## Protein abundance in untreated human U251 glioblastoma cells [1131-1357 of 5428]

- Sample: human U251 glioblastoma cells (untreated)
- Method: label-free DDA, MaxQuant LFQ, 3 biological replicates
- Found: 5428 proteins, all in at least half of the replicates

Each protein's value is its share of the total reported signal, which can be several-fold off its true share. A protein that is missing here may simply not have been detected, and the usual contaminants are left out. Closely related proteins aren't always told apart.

1131. SFXN1 – Sideroflexin-1 — 0.015%
1132. PDS5B – Sister chromatid cohesion protein PDS5 homolog B — 0.015%
1133. ZC3HAV1 – Zinc finger CCCH-type antiviral protein 1 — 0.015%
1134. GBF1 – Golgi-specific brefeldin A-resistance guanine nucleotide exchange factor 1 — 0.015%
1135. PSMB6 – Proteasome subunit beta type-6 — 0.015%
1136. OGA – Protein O-GlcNAcase — 0.015%
1137. ATP5IF1 – ATPase inhibitor, mitochondrial — 0.015%
1138. OXSR1 – Serine/threonine-protein kinase OSR1 — 0.015%
1139. FAF2 – FAS-associated factor 2 — 0.015%
1140. MMS19 – MMS19 nucleotide excision repair protein homolog — 0.015%
1141. PFDN2 – Prefoldin subunit 2 — 0.015%
1142. BTF3L4 – Transcription factor BTF3 homolog 4 — 0.015%
1143. RPL38 – Large ribosomal subunit protein eL38 — 0.015%
1144. CCAR1 – Cell division cycle and apoptosis regulator protein 1 — 0.015%
1145. ADSL – Adenylosuccinate lyase — 0.015%
1146. S100A16 – Protein S100-A16 — 0.014%
1147. CARS1 – Cysteine--tRNA ligase, cytoplasmic — 0.014%
1148. GPC1 – Glypican-1 — 0.014%
1149. LPP – Lipoma-preferred partner — 0.014%
1150. PFKM – ATP-dependent 6-phosphofructokinase, muscle type — 0.014%
1151. ZNF207 – BUB3-interacting and GLEBS motif-containing protein ZNF207 — 0.014%
1152. SMARCC2 – SWI/SNF complex subunit SMARCC2 — 0.014%
1153. SUB1 – Activated RNA polymerase II transcriptional coactivator p15 — 0.014%
1154. PRKACA – cAMP-dependent protein kinase catalytic subunit alpha — 0.014%
1155. SNRPG/SNRPGP15 – Small nuclear ribonucleoprotein G — 0.014%
1156. ARL8A – ADP-ribosylation factor-like protein 8A — 0.014%
1157. GNA11 – Guanine nucleotide-binding protein subunit alpha-11 — 0.014%
1158. VDAC3 – Non-selective voltage-gated ion channel VDAC3 — 0.014%
1159. MOGS – Mannosyl-oligosaccharide glucosidase — 0.014%
1160. AK3 – GTP:AMP phosphotransferase AK3, mitochondrial — 0.014%
1161. ACSL3 – Fatty acid CoA ligase Acsl3 — 0.014%
1162. LRPAP1 – Alpha-2-macroglobulin receptor-associated protein — 0.014%
1163. ALDH9A1 – 4-trimethylaminobutyraldehyde dehydrogenase — 0.014%
1164. DECR1 – 2,4-dienoyl-CoA reductase [(3E)-enoyl-CoA-producing], mitochondrial — 0.014%
1165. SQSTM1 – Sequestosome-1 — 0.014%
1166. SUCLG1 – Succinate--CoA ligase [ADP/GDP-forming] subunit alpha, mitochondrial — 0.014%
1167. RAB4A – Ras-related protein Rab-4A — 0.014%
1168. PRPF6 – Pre-mRNA-processing factor 6 — 0.014%
1169. RO60 – RNA-binding protein RO60 — 0.014%
1170. CLINT1 – Clathrin interactor 1 — 0.014%
1171. GPS1 – COP9 signalosome complex subunit 1 — 0.014%
1172. NDUFA13 – NADH dehydrogenase [ubiquinone] 1 alpha subcomplex subunit 13 — 0.014%
1173. RAB21 – Ras-related protein Rab-21 — 0.014%
1174. PDIA5 – Protein disulfide-isomerase A5 — 0.014%
1175. ROCK2 – Rho-associated protein kinase 2 — 0.014%
1176. NUP62 – Nuclear pore glycoprotein p62 — 0.014%
1177. ACTL6A – Actin-like protein 6A — 0.014%
1178. SFXN3 – Sideroflexin-3 — 0.014%
1179. ADD1 – Alpha-adducin — 0.014%
1180. ENDOD1 – Endonuclease domain-containing 1 protein — 0.014%
1181. TPMT – Thiopurine S-methyltransferase — 0.014%
1182. UBE2H – Ubiquitin-conjugating enzyme E2 H — 0.014%
1183. EIF2AK2 – Interferon-induced, double-stranded RNA-activated protein kinase — 0.014%
1184. CSNK2A2 – Casein kinase II subunit alpha' — 0.014%
1185. IGFBP7 – Insulin-like growth factor-binding protein 7 — 0.014%
1186. CRAT – Carnitine O-acetyltransferase — 0.014%
1187. HM13 – Signal peptide peptidase — 0.014%
1188. CSNK2B – Casein kinase II subunit beta — 0.014%
1189. GPX1 – Glutathione peroxidase 1 — 0.014%
1190. CBFB – Core-binding factor subunit beta — 0.014%
1191. SUPT6H – Transcription elongation factor SPT6 — 0.014%
1192. DNAJC8 – DnaJ homolog subfamily C member 8 — 0.014%
1193. DPY30 – Protein dpy-30 homolog — 0.014%
1194. GOLGA3 – Golgin subfamily A member 3 — 0.014%
1195. RPL37A – Large ribosomal subunit protein eL43 — 0.014%
1196. ARHGEF1 – Rho guanine nucleotide exchange factor 1 — 0.013%
1197. KIFC1 – Kinesin-like protein KIFC1 — 0.013%
1198. FAM3C – Protein FAM3C — 0.013%
1199. FKBP10 – Peptidyl-prolyl cis-trans isomerase FKBP10 — 0.013%
1200. XPO5 – Exportin-5 — 0.013%
1201. CRIP2 – Cysteine-rich protein 2 — 0.013%
1202. POFUT1 – GDP-fucose protein O-fucosyltransferase 1 — 0.013%
1203. GATD3 – Glutamine amidotransferase class 1 domain containing 3 — 0.013%
1204. SUMF2 – Inactive C-alpha-formylglycine-generating enzyme 2 — 0.013%
1205. ERO1A – ERO1-like protein alpha — 0.013%
1206. PNPO – Pyridoxine-5'-phosphate oxidase — 0.013%
1207. FTH1 – Ferritin heavy chain — 0.013%
1208. BZW1 – eIF5-mimic protein 2 — 0.013%
1209. COX6B1 – Cytochrome c oxidase subunit 6B1 — 0.013%
1210. SNRNP40 – U5 small nuclear ribonucleoprotein 40 kDa protein — 0.013%
1211. STAU1 – Double-stranded RNA-binding protein Staufen homolog 1 — 0.013%
1212. DPP7 – Dipeptidyl peptidase 2 — 0.013%
1213. IDH2 – Isocitrate dehydrogenase [NADP], mitochondrial — 0.013%
1214. MSH2 – DNA mismatch repair protein Msh2 — 0.013%
1215. SPECC1 – Cytospin-B — 0.013%
1216. ARPC3 – Actin-related protein 2/3 complex subunit 3 — 0.013%
1217. PPP1CA – Serine/threonine-protein phosphatase PP1-alpha catalytic subunit — 0.013%
1218. NIT2 – Omega-amidase NIT2 — 0.013%
1219. SEC23A – Protein transport protein Sec23A — 0.013%
1220. BAG2 – BAG family molecular chaperone regulator 2 — 0.013%
1221. NSUN2 – RNA cytosine C(5)-methyltransferase NSUN2 — 0.013%
1222. TIMM13 – Mitochondrial import inner membrane translocase subunit Tim13 — 0.013%
1223. SNX5 – Sorting nexin-5 — 0.013%
1224. PIR – Pirin — 0.013%
1225. ASAH1 – Acid ceramidase — 0.013%
1226. SMARCA5 – SWI/SNF-related matrix-associated actin-dependent regulator of chromatin subfamily A member 5 — 0.013%
1227. PACSIN2 – Protein kinase C and casein kinase substrate in neurons protein 2 — 0.013%
1228. PIPOX – Peroxisomal sarcosine oxidase — 0.013%
1229. PDXK – Pyridoxal kinase — 0.013%
1230. NHERF2 – Na(+)/H(+) exchange regulatory cofactor NHE-RF2 — 0.013%
1231. ATOX1 – Copper transport protein ATOX1 — 0.013%
1232. MOXD1 – DBH-like monooxygenase protein 1 — 0.013%
1233. UBE3C – Ubiquitin-protein ligase E3C — 0.013%
1234. ACAD9 – Complex I assembly factor ACAD9, mitochondrial — 0.013%
1235. CCDC124 – Coiled-coil domain-containing protein 124 — 0.013%
1236. CAP2 – Adenylyl cyclase-associated protein 2 — 0.013%
1237. BLVRA – Biliverdin reductase A — 0.013%
1238. RNF213 – E3 ubiquitin-protein ligase RNF213 — 0.013%
1239. SLK – STE20-like serine/threonine-protein kinase — 0.013%
1240. HAT1 – Histone acetyltransferase type B catalytic subunit — 0.013%
1241. PITPNA – Phosphatidylinositol transfer protein alpha isoform — 0.013%
1242. PDAP1 – 28 kDa heat- and acid-stable phosphoprotein — 0.013%
1243. CD63 – CD63 antigen — 0.013%
1244. SRP54 – Signal recognition particle subunit SRP54 — 0.013%
1245. TPP2 – Tripeptidyl-peptidase 2 — 0.013%
1246. TUBA4A – Tubulin alpha-4A chain — 0.013%
1247. MAP2 – Microtubule-associated protein 2 — 0.013%
1248. MAP2K1 – Dual specificity mitogen-activated protein kinase kinase 1 — 0.013%
1249. TJP1 – Tight junction protein 1 — 0.013%
1250. EIF1AX – Eukaryotic translation initiation factor 1A, X-chromosomal — 0.013%
1251. ANXA11 – Annexin A11 — 0.013%
1252. NCAPH – Condensin complex subunit 2 — 0.013%
1253. TUBB4A – Tubulin beta-4A chain — 0.013%
1254. TCERG1 – Transcription elongation regulator 1 — 0.013%
1255. PNP – Purine nucleoside phosphorylase — 0.013%
1256. SNX2 – Sorting nexin-2 — 0.013%
1257. TIAL1 – Nucleolysin TIAR — 0.013%
1258. PTPN12 – Tyrosine-protein phosphatase non-receptor type 12 — 0.013%
1259. SGTA – Small glutamine-rich tetratricopeptide repeat-containing protein alpha — 0.013%
1260. CPSF6 – Cleavage and polyadenylation specificity factor subunit 6 — 0.013%
1261. LRRFIP1 – Leucine-rich repeat flightless-interacting protein 1 — 0.013%
1262. CBX3 – Chromobox protein homolog 3 — 0.013%
1263. GFM1 – Elongation factor G, mitochondrial — 0.013%
1264. SRSF6 – Serine/arginine-rich splicing factor 6 — 0.013%
1265. DKC1 – H/ACA ribonucleoprotein complex subunit DKC1 — 0.013%
1266. GSS – Glutathione synthetase — 0.013%
1267. RAVER1 – Ribonucleoprotein PTB-binding 1 — 0.013%
1268. NDUFV1 – NADH dehydrogenase [ubiquinone] flavoprotein 1, mitochondrial — 0.013%
1269. MPRIP – Myosin phosphatase Rho-interacting protein — 0.013%
1270. PTPN11 – Tyrosine-protein phosphatase non-receptor type 11 — 0.013%
1271. ATP13A1 – Endoplasmic reticulum transmembrane helix translocase — 0.013%
1272. PIN1 – Peptidyl-prolyl cis-trans isomerase NIMA-interacting 1 — 0.012%
1273. NOLC1 – Nucleolar and coiled-body phosphoprotein 1 — 0.012%
1274. PRPS2 – Ribose-phosphate pyrophosphokinase 2 — 0.012%
1275. SH3GL1 – Endophilin-A2 — 0.012%
1276. TRA2B – Transformer-2 protein homolog beta — 0.012%
1277. DBN1 – Drebrin — 0.012%
1278. RFC2 – Replication factor C subunit 2 — 0.012%
1279. HMGB3 – High mobility group protein B3 — 0.012%
1280. SAR1A – Small COPII coat GTPase SAR1A — 0.012%
1281. AKAP9 – A-kinase anchor protein 9 — 0.012%
1282. PMPCA – Mitochondrial-processing peptidase subunit alpha — 0.012%
1283. TMED9 – Transmembrane emp24 domain-containing protein 9 — 0.012%
1284. PTPN23 – Tyrosine-protein phosphatase non-receptor type 23 — 0.012%
1285. EXOC4 – Exocyst complex component 4 — 0.012%
1286. PABPC4 – Polyadenylate-binding protein 4 — 0.012%
1287. IPO4 – Importin-4 — 0.012%
1288. CNOT1 – CCR4-NOT transcription complex subunit 1 — 0.012%
1289. HACD3 – Very-long-chain (3R)-3-hydroxyacyl-CoA dehydratase 3 — 0.012%
1290. NAXE – NAD(P)H-hydrate epimerase — 0.012%
1291. DCPS – m7GpppX diphosphatase — 0.012%
1292. NDUFA8 – NADH dehydrogenase [ubiquinone] 1 alpha subcomplex subunit 8 — 0.012%
1293. VASP – Vasodilator-stimulated phosphoprotein — 0.012%
1294. YKT6 – Synaptobrevin homolog YKT6 — 0.012%
1295. SNRPB/SNRPN – Small nuclear ribonucleoprotein-associated proteins B and B' — 0.012%
1296. GNAS – Guanine nucleotide-binding protein G(s) subunit alpha isoforms XLas — 0.012%
1297. PDCD5 – Programmed cell death protein 5 — 0.012%
1298. SON – Protein SON — 0.012%
1299. STT3B – Dolichyl-diphosphooligosaccharide--protein glycosyltransferase subunit STT3B — 0.012%
1300. SEC23IP – SEC23-interacting protein — 0.012%
1301. GFUS – GDP-L-fucose synthase — 0.012%
1302. SMARCC1 – SWI/SNF complex subunit SMARCC1 — 0.012%
1303. FBLN1 – Fibulin-1 — 0.012%
1304. EWSR1 – RNA-binding protein EWS — 0.012%
1305. UMPS – Uridine 5'-monophosphate synthase — 0.012%
1306. CBR3 – Carbonyl reductase [NADPH] 3 — 0.012%
1307. TUBG1/TUBG2 – Tubulin gamma-1 chain — 0.012%
1308. MAP4K4 – Mitogen-activated protein kinase kinase kinase kinase 4 — 0.012%
1309. GUSB – Beta-glucuronidase — 0.012%
1310. XRN2 – 5'-3' exoribonuclease 2 — 0.012%
1311. PSMD10 – 26S proteasome non-ATPase regulatory subunit 10 — 0.012%
1312. CDK5 – Cyclin-dependent kinase 5 — 0.012%
1313. UFL1 – E3 UFM1-protein ligase 1 — 0.012%
1314. MAP1LC3B/MAP1LC3B2 – Microtubule-associated protein 1 light chain 3 beta — 0.012%
1315. DYNLRB1 – Dynein light chain roadblock-type 1 — 0.012%
1316. DNAJC9 – DnaJ homolog subfamily C member 9 — 0.012%
1317. PPA2 – Inorganic pyrophosphatase 2, mitochondrial — 0.012%
1318. CBX1 – Chromobox protein homolog 1 — 0.012%
1319. ADAM10 – Disintegrin and metalloproteinase domain-containing protein 10 — 0.012%
1320. ATP6V1C1 – V-type proton ATPase subunit C 1 — 0.012%
1321. RAD50 – DNA repair protein RAD50 — 0.012%
1322. RAI14 – Ankycorbin — 0.012%
1323. NDUFS2 – NADH dehydrogenase [ubiquinone] iron-sulfur protein 2, mitochondrial — 0.012%
1324. GAK – Cyclin-G-associated kinase — 0.012%
1325. FAM50A – Protein FAM50A — 0.012%
1326. SCRIB – Protein scribble homolog — 0.012%
1327. VPS4B – Vacuolar protein sorting-associated protein 4B — 0.012%
1328. GRN – Progranulin — 0.012%
1329. HP1BP3 – Heterochromatin protein 1-binding protein 3 — 0.012%
1330. EEF1E1 – Eukaryotic translation elongation factor 1 epsilon-1 — 0.012%
1331. YTHDF3 – YTH domain-containing family protein 3 — 0.012%
1332. DRG1 – Developmentally-regulated GTP-binding protein 1 — 0.012%
1333. SRPRA – Signal recognition particle receptor subunit alpha — 0.012%
1334. IRF2BP2 – Interferon regulatory factor 2-binding protein 2 — 0.012%
1335. AFG3L2 – Mitochondrial inner membrane m-AAA protease component AFG3L2 — 0.012%
1336. NUCB2 – Nucleobindin-2 — 0.012%
1337. ACOX1 – Peroxisomal acyl-coenzyme A oxidase 1 — 0.012%
1338. SAFB – Scaffold attachment factor B1 — 0.012%
1339. HGS – Hepatocyte growth factor-regulated tyrosine kinase substrate — 0.012%
1340. ACAA2 – 3-ketoacyl-CoA thiolase, mitochondrial — 0.012%
1341. TFG – Protein TFG — 0.012%
1342. SNRPE – Small nuclear ribonucleoprotein E — 0.012%
1343. IL18 – Interleukin-18 — 0.012%
1344. PITPNB – Phosphatidylinositol transfer protein beta isoform — 0.012%
1345. NT5DC1 – 5'-nucleotidase domain-containing protein 1 — 0.012%
1346. TGFBI – Transforming growth factor-beta-induced protein ig-h3 — 0.012%
1347. HLA-B – HLA class I histocompatibility antigen, B alpha chain — 0.012%
1348. PRMT5 – Protein arginine N-methyltransferase 5 — 0.011%
1349. MAT2B – Methionine adenosyltransferase 2 subunit beta — 0.011%
1350. DYNC1LI1 – Cytoplasmic dynein 1 light intermediate chain 1 — 0.011%
1351. EXOC3 – Exocyst complex component 3 — 0.011%
1352. PDP1 – [Pyruvate dehydrogenase [acetyl-transferring]]-phosphatase 1, mitochondrial — 0.011%
1353. DAG1 – Dystroglycan 1 — 0.011%
1354. UPP1 – Uridine phosphorylase 1 — 0.011%
1355. PSMF1 – Proteasome inhibitor PI31 subunit — 0.011%
1356. HDAC1 – Histone deacetylase 1 — 0.011%
1357. PPP5C – Serine/threonine-protein phosphatase 5 — 0.011%